**A0A1D5PVE4 (Helicase_PWI domain-containing protein), Gallus gallus**

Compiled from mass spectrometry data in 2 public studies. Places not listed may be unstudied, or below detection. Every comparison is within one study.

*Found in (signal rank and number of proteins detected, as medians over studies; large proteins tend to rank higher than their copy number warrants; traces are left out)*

midbrain  rank 850 of 5800 (1 study)

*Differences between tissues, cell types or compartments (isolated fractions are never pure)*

migrasomes (collagen) vs cell body — Gallus gallus embryo cells — 2.7-fold lower (n=3)
migrasomes (trypsin) vs cell body — Gallus gallus embryo cells — 2.7-fold lower (n=2)